# Antxr2 (Anthrax toxin receptor) in Cricetulus griseus

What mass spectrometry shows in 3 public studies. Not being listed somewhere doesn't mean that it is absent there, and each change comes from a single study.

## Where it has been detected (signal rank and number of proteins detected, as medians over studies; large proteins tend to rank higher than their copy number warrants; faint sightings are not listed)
- CHO-K1 cells  rank 2400 of 5500 (1 study)
- CHO-K1GS cells  rank 2400 of 4700 (1 study)

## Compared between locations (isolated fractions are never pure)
- Cricetulus griseus CHO-K1 cells | small extracellular vesicles vs microvesicles, late death phase | quantified only in MV late death (n=2)